# Saccharomyces cerevisiae DNA repair protein XRS2 (XRS2)

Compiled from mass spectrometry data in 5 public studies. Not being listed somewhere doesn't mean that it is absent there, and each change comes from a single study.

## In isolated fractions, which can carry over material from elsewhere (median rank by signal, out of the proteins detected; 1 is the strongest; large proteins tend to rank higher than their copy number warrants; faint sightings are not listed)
cultured cells, chromatin — no. 1400 of 4600 (1 study)

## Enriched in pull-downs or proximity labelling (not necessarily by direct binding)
eGFP-Atg8 pull-down (Ede1 AIM mutant) vs untagged control [anti-GFP pull-downs from rapamycin-treated Saccharomyces cerevisiae cells]: quantified only in Atg8 with Ede1 AIM mutant (n=4)

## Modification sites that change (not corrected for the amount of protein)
S405 phosphorylation (P33301): nitrogen starvation vs exponential growth, wild type [Saccharomyces cerevisiae wild-type cells grown in synthetic dextrose complete medium]: 1.5× higher (n=6)
S542 phosphorylation (P33301): rim15 deletion vs wild type, both treated with rapamycin for 1 h [Saccharomyces cerevisiae cells grown in synthetic dextrose complete medium]: 3.3× higher (n=3)
S610 phosphorylation (P33301): rapamycin for 1 h vs untreated, in npr1 deletion cells [Saccharomyces cerevisiae cells grown in synthetic dextrose complete medium]: 1.6× higher (n=3)
S741 phosphorylation (P33301): starvation vs exponential growth [Saccharomyces cerevisiae BY4741 cells]: 4.4× higher (n=2)
S828 phosphorylation (P33301): nitrogen starvation vs exponential growth, wild type [Saccharomyces cerevisiae wild-type cells grown in synthetic dextrose complete medium]: 1.9× lower (n=6)
T401 phosphorylation (P33301): nitrogen starvation vs exponential growth, wild type [Saccharomyces cerevisiae wild-type cells grown in synthetic dextrose complete medium]: 1.6× higher (n=6)
T675 phosphorylation (P33301): nitrogen starvation vs exponential growth, wild type [Saccharomyces cerevisiae wild-type cells grown in synthetic dextrose complete medium]: 4.4× lower (n=6)